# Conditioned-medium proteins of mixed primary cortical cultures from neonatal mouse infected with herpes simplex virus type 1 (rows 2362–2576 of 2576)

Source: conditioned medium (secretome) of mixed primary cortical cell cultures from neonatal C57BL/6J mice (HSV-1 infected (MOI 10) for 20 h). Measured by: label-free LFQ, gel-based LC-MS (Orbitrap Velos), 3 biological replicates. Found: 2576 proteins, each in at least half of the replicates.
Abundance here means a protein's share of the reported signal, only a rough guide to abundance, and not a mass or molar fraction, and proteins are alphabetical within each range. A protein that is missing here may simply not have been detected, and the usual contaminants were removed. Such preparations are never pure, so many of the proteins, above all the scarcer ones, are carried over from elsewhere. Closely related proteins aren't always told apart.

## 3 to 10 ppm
gene_name	protein_name	known_location
Anxa5	Annexin A5	
Arfip2	Arfaptin-2	Golgi
Arl2	ADP-ribosylation factor-like protein 2	mitochondrion and cytoplasm
Atp1b2	Sodium/potassium-transporting ATPase subunit beta-2	cell membrane
Atp5f1c	ATP synthase F(1) complex subunit gamma, mitochondrial	mitochondrion
Auh	Methylglutaconyl-CoA hydratase, mitochondrial	mitochondrion
Banf1	Barrier-to-autointegration factor	nucleus and chromosome
Brd4	Bromodomain-containing protein 4	nucleus and chromosome
Bsg	Basigin	cell membrane and photoreceptor inner segment
Cd47	Leukocyte surface antigen CD47	cell membrane
Cdc42bpb	Serine/threonine-protein kinase MRCK beta	cytoplasm and cell membrane
Cnot3	CCR4-NOT transcription complex subunit 3	nucleus and cytoplasm
Commd4	COMM domain-containing protein 4	cytoplasm and nucleus
Cox7a2	Cytochrome c oxidase subunit 7A2, mitochondrial	mitochondrion
Cyb5r4	Cytochrome b5 reductase 4	endoplasmic reticulum
Dhrs4	Dehydrogenase/reductase SDR family member 4	peroxisome
Dlst	Dihydrolipoyllysine-residue succinyltransferase component of 2-oxoglutarate dehydrogenase complex, mitochondrial	mitochondrion and nucleus
Dnajc10	DnaJ homolog subfamily C member 10	endoplasmic reticulum
Dnajc7	DnaJ homolog subfamily C member 7	cytoplasm and nucleus
Dpf2	Zinc finger protein ubi-d4	nucleus and cytoplasm
Dscaml1	Cell adhesion molecule DSCAML1	cell membrane and synapse
Efnb1	Ephrin-B1	cell membrane and membrane raft
Eif2b5	Translation initiation factor eIF2B subunit epsilon	cytoplasm and cytosol
Enpp2	Autotaxin	secreted
Epha5	Ephrin type-A receptor 5	cell membrane and cell projection
Ethe1	Persulfide dioxygenase ETHE1, mitochondrial	cytoplasm and nucleus
Fat1	FAT atypical cadherin 1	
Fip1l1	Pre-mRNA 3'-end-processing factor FIP1	nucleus
Fkbp10	Peptidyl-prolyl cis-trans isomerase FKBP10	endoplasmic reticulum
Gabpa	GA-binding protein alpha chain	nucleus
Grsf1	G-rich sequence factor 1	mitochondrion
Gtf3c4	General transcription factor 3C polypeptide 4	nucleus
Hdac6	Protein deacetylase HDAC6	cytoplasm and cytoskeleton
Ina	Alpha-internexin	
Irf2bp1	Interferon regulatory factor 2-binding protein 1	nucleus
Irf2bpl	Probable E3 ubiquitin-protein ligase IRF2BPL	nucleus
Iws1	Protein IWS1 homolog	nucleus
Kif21b	Kinesin-like protein KIF21B	cytoplasm and cytoskeleton
Kin	DNA/RNA-binding protein KIN17	nucleus and cytoplasm
Lnpep	Leucyl-cystinyl aminopeptidase	cell membrane and endomembrane system
Lrrn1	Leucine-rich repeat neuronal protein 1	membrane
Manba	Beta-mannosidase	lysosome
Mblac1	Metallo-beta-lactamase domain-containing protein 1	cytoplasm and cytosol
Mcm3	DNA replication licensing factor MCM3	nucleus and chromosome
Mif4gd	MIF4G domain-containing protein	cytoplasm and nucleus
Morf4l2	Mortality factor 4-like protein 2	nucleus
Mtnd4	NADH-ubiquinone oxidoreductase chain 4	mitochondrion
Myo5a	Unconventional myosin-Va	
Nck1	SH2/SH3 adapter protein Nck1	cytoplasm and endoplasmic reticulum
Ndufa7	NADH dehydrogenase [ubiquinone] 1 alpha subcomplex subunit 7	mitochondrion
Ndufs2	NADH dehydrogenase [ubiquinone] iron-sulfur protein 2, mitochondrial	mitochondrion
Ntmt1	N-terminal Xaa-Pro-Lys N-methyltransferase 1	nucleus
Nudt4	Diphosphoinositol polyphosphate phosphohydrolase 2	cytoplasm
Ogdhl	2-oxoglutarate dehydrogenase-like, mitochondrial	
Pdha1	Pyruvate dehydrogenase E1 component subunit alpha, somatic form, mitochondrial	mitochondrion
Pdhb	Pyruvate dehydrogenase E1 component subunit beta, mitochondrial	mitochondrion
Pdlim1	PDZ and LIM domain protein 1	cytoplasm and cytoskeleton
Pgrmc2	Membrane-associated progesterone receptor component 2	membrane and nucleus
Phf3	PHD finger protein 3	
Ppp1r12c	Protein phosphatase 1 regulatory subunit 12C	cytoplasm and cytoskeleton
Ppp6r1	Serine/threonine-protein phosphatase 6 regulatory subunit 1	cytoplasm
Ppt2	Lysosomal thioesterase PPT2	lysosome
Ppwd1	Peptidylprolyl isomerase domain and WD repeat-containing protein 1	nucleus
Psmg2	Proteasome assembly chaperone 2	nucleus
Ptgfrn	Prostaglandin F2 receptor negative regulator	endoplasmic reticulum and Golgi
Pwp1	Periodic tryptophan protein 1 homolog	nucleus and nucleolus
QNG1	Queuosine 5'-phosphate N-glycosylase/hydrolase	
Rab35	Ras-related protein Rab-35	cell membrane and membrane
Rab8a	Ras-related protein Rab-8A	cell membrane and Golgi
Rad23a	UV excision repair protein RAD23 homolog A	nucleus
Rcc1	Regulator of chromosome condensation	nucleus and chromosome
Rer1	Protein RER1	Golgi
Rhog	Rho-related GTP-binding protein RhoG	cell membrane
Rpn1	Dolichyl-diphosphooligosaccharide--protein glycosyltransferase subunit 1	endoplasmic reticulum
Rpn2	Dolichyl-diphosphooligosaccharide--protein glycosyltransferase subunit 2	endoplasmic reticulum
Sdk2	Protein sidekick-2	cell membrane and synapse
Sirt5	NAD-dependent protein deacylase sirtuin-5, mitochondrial	mitochondrion and cytoplasm
Slc12a2	Solute carrier family 12 member 2	basolateral cell membrane
Slc25a11	Mitochondrial 2-oxoglutarate/malate carrier protein	mitochondrion
Snca	Alpha-synuclein	cytoplasm and membrane
Snf8	Vacuolar-sorting protein SNF8	cytoplasm and endosome membrane
Sorcs1	VPS10 domain-containing receptor SorCS1	membrane
Spast	Spastin	membrane and endoplasmic reticulum
Spock1	Testican-1	secreted and extracellular space
Spryd4	SPRY domain-containing protein 4	
Ss18l1	Calcium-responsive transactivator	nucleus and chromosome
Stat1	Signal transducer and activator of transcription 1	cytoplasm and nucleus
Stau2	Double-stranded RNA-binding protein Staufen homolog 2	cytoplasm and nucleus
Stx1a	Syntaxin-1A	cytoplasmic vesicle and secretory vesicle
Stx6	Syntaxin-6	Golgi and recycling endosome membrane
Sumf1	Formylglycine-generating enzyme	endoplasmic reticulum
Syngr3	Synaptogyrin-3	cytoplasmic vesicle and secretory vesicle
Tbc1d17	TBC1 domain family member 17	cytoplasmic vesicle and autophagosome
Tbl2	Transducin beta-like protein 2	
Tcof1	Treacle protein	nucleus and nucleolus
Tiam2	Rho guanine nucleotide exchange factor TIAM2	cytoplasm and cell projection
Tmem87a	Transmembrane protein 87A	cell membrane and Golgi
Tmsb15l	Thymosin beta 15b like	
Tnfaip8	Tumor necrosis factor alpha-induced protein 8	cytoplasm
Tra2a	Transformer-2 protein homolog alpha	nucleus
Trappc5	Trafficking protein particle complex subunit 5	Golgi and endoplasmic reticulum
Ttc3	E3 ubiquitin-protein ligase TTC3	nucleus and cytoplasm
Tubgcp3	Gamma-tubulin complex component 3	cytoplasm and cytoskeleton
Wapl	Wings apart-like protein homolog	nucleus and chromosome
Wdr11	WD repeat-containing protein 11	cytoplasm and cytoskeleton
Xrcc5	X-ray repair cross-complementing protein 5	nucleus and nucleolus
Xylt1	Xylosyltransferase 1	Golgi
Ylpm1	YLP motif-containing protein 1	nucleus

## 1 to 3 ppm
gene	description	known_location
Actn2	Alpha-actinin-2	cytoplasm and myofibril
Akap9	A-kinase anchor protein 9	Golgi and cytoplasm
Aldh2	Aldehyde dehydrogenase, mitochondrial	mitochondrion
Aldh5a1	Succinate-semialdehyde dehydrogenase, mitochondrial	mitochondrion
Amer2	APC membrane recruitment protein 2	cell membrane
Atp2a2	Sarcoplasmic/endoplasmic reticulum calcium ATPase 2	endoplasmic reticulum and sarcoplasmic reticulum membrane
Atp5pd	ATP synthase peripheral stalk subunit d, mitochondrial	mitochondrion
Atp6ap2	Renin receptor	endoplasmic reticulum and lysosome
Atp6v0a1	V-type proton ATPase 116 kDa subunit a 1	cytoplasmic vesicle and clathrin-coated vesicle membrane
B4gat1	Beta-1,4-glucuronyltransferase 1	Golgi
Bdh1	D-beta-hydroxybutyrate dehydrogenase, mitochondrial	mitochondrion
Bgn	Biglycan	secreted and extracellular space
Ccnh	Cyclin-H	nucleus
Cdh20/Cdh7	Cadherin-20	cell membrane
Chlsn	Cholesin	secreted
Cisd1	CDGSH iron-sulfur domain-containing protein 1	mitochondrion
Col1a1	Collagen alpha-1(I) chain	secreted and extracellular space
Cpne3	Copine-3	nucleus and cytoplasm
Ctc1	CST complex subunit CTC1	nucleus and chromosome
Cyc1	Cytochrome c1, heme protein, mitochondrial	mitochondrion
Dcakd	Dephospho-CoA kinase domain-containing protein	
Dchs1	Protocadherin-16	cell membrane
Drg2	Developmentally-regulated GTP-binding protein 2	nucleus and cytoplasm
Erlin2	Erlin-2	endoplasmic reticulum
Etfa	Electron transfer flavoprotein subunit alpha, mitochondrial	mitochondrion
Flot2	Flotillin-2	cell membrane and membrane
Frg1	Protein FRG1	nucleus and cajal body
Fubp3	Far upstream element (FUSE) binding protein 3	
Gba1	Lysosomal acid glucosylceramidase	lysosome
Gbp2	Guanylate-binding protein 2	cytoplasmic vesicle membrane and Golgi
Gja1	Gap junction alpha-1 protein	cell membrane and cell junction
Gpd2	Glycerol-3-phosphate dehydrogenase, mitochondrial	mitochondrion
Hadha	Trifunctional enzyme subunit alpha, mitochondrial	mitochondrion
Hapln1	Hyaluronan and proteoglycan link protein 1	secreted and extracellular space
Hint3	Adenosine 5'-monophosphoramidase HINT3	cytoplasm and nucleus
Hpf1	Histone PARylation factor 1	chromosome and nucleus
Hsd17b12	Very-long-chain 3-oxoacyl-CoA reductase	endoplasmic reticulum
Idua	Alpha-L-iduronidase	lysosome
Igsf3	Immunoglobulin superfamily member 3	membrane
Inppl1	Phosphatidylinositol 3,4,5-trisphosphate 5-phosphatase 2	cytoplasm and cytosol
Ints1	Integrator complex subunit 1	nucleus
Isca2	Iron-sulfur cluster assembly 2 homolog, mitochondrial	mitochondrion
Itga6	Integrin alpha-6	cell membrane
Itgav	Integrin alpha-V	cell membrane and cell junction
Kctd17	Potassium channel tetramerisation domain containing 17	
Kiaa0319l	Dyslexia-associated protein KIAA0319-like protein	cytoplasmic granule membrane and Golgi
Lancl2	LanC-like protein 2	nucleus and cytoplasm
Lrp6	Low-density lipoprotein receptor-related protein 6	cell membrane and endoplasmic reticulum
Mag	Myelin-associated glycoprotein	cell membrane and membrane raft
Mlec	Malectin	endoplasmic reticulum
Mras	Ras-related protein M-Ras	cell membrane
Mrpl49	Large ribosomal subunit protein mL49	mitochondrion
Msi1	RNA-binding protein Musashi homolog 1	cytoplasm and nucleus
Mtch2	Mitochondrial carrier homolog 2	mitochondrion
Mvp	Major vault protein	cytoplasm and nucleus
Myof	Myoferlin	cell membrane and nucleus
Ncapd2	Condensin complex subunit 1	nucleus and cytoplasm
Ndufa10	NADH dehydrogenase [ubiquinone] 1 alpha subcomplex subunit 10, mitochondrial	mitochondrion
Ndufa6	NADH dehydrogenase [ubiquinone] 1 alpha subcomplex subunit 6	mitochondrion
Ndufa9	NADH dehydrogenase [ubiquinone] 1 alpha subcomplex subunit 9, mitochondrial	mitochondrion
Ndufaf7	Protein arginine methyltransferase NDUFAF7, mitochondrial	mitochondrion
Ndufv3	NADH dehydrogenase [ubiquinone] flavoprotein 3, mitochondrial	mitochondrion
Nipsnap2	Protein NipSnap homolog 2	mitochondrion and cytoplasm
Nras	GTPase NRas	cell membrane and Golgi
Nsf	Vesicle-fusing ATPase	cytoplasm
Nudcd3	NudC domain-containing protein 3	
Pccb	Propionyl-CoA carboxylase beta chain, mitochondrial	mitochondrion
Plch1	1-phosphatidylinositol 4,5-bisphosphate phosphodiesterase eta-1	cytoplasm and membrane
Pola1	DNA polymerase alpha catalytic subunit	nucleus and cytoplasm
Polb	DNA polymerase beta	nucleus and cytoplasm
Prom1	Prominin-1	apical cell membrane and cell projection
Prpf6	Pre-mRNA-processing factor 6	nucleus and nucleoplasm
Ptprj	Receptor-type tyrosine-protein phosphatase eta	cell membrane and cell projection
Reln	Reelin	secreted and extracellular space
S100a4	Protein S100-A4	secreted and nucleus
Scarb2	Lysosome membrane protein 2	lysosome
Sdhb	Succinate dehydrogenase [ubiquinone] iron-sulfur subunit, mitochondrial	mitochondrion
Sema6d	Semaphorin-6D	cell membrane
Setd3	Actin-histidine N-methyltransferase	cytoplasm and nucleus
Sfr1	Swi5-dependent recombination DNA repair protein 1 homolog	nucleus
Shank2	SH3 and multiple ankyrin repeat domains protein 2	apical cell membrane and cytoplasm
Slc44a2	Choline transporter-like protein 2	cell membrane and mitochondrion
Slit2/Slit1	Slit homolog 2 protein	secreted
Smc6	Structural maintenance of chromosomes protein 6	nucleus and chromosome
Smyd5	Protein-lysine N-trimethyltransferase SMYD5	cytoplasm
St8sia2	Alpha-2,8-sialyltransferase 8B	Golgi and secreted
Sucla2	Succinate--CoA ligase [ADP-forming] subunit beta, mitochondrial	mitochondrion
Sv2a	Synaptic vesicle glycoprotein 2A	presynapse and cytoplasmic vesicle
Synrg	Synergin gamma	cytoplasm and cytosol
Syt1	Synaptotagmin-1	cytoplasmic vesicle and secretory vesicle membrane
Tm9sf3	Transmembrane 9 superfamily member 3	membrane
Tmed10	Transmembrane emp24 domain-containing protein 10	endoplasmic reticulum and Golgi
Tmed4	Transmembrane emp24 domain-containing protein 4	endoplasmic reticulum
Tnrc6a/Tnrc6c	Trinucleotide repeat-containing gene 6A protein	cytoplasm and p-body
Trap1	Heat shock protein 75 kDa, mitochondrial	mitochondrion
Ugt1a6	UDP-glucuronosyltransferase 1A6	microsome and endoplasmic reticulum
Uqcrc2	Cytochrome b-c1 complex subunit 2, mitochondrial	mitochondrion
Uqcrfs1	Cytochrome b-c1 complex subunit Rieske, mitochondrial	mitochondrion
Vdac2	Non-selective voltage-gated ion channel VDAC2	mitochondrion and membrane
Vps16	Vacuolar protein sorting-associated protein 16 homolog	late endosome membrane and lysosome
Zeb2	Zinc finger E-box-binding homeobox 2	nucleus and chromosome
Zyx	Zyxin	cytoplasm and cytoskeleton

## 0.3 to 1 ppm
symbol	name	known_location
Dkk3	Dickkopf-related protein 3	secreted
Enpp6	Glycerophosphocholine cholinephosphodiesterase ENPP6	cell membrane
Luzp2	Leucine zipper protein 2	secreted
Nipsnap1	Protein NipSnap homolog 1	mitochondrion
Tmed7	Transmembrane emp24 domain-containing protein 7	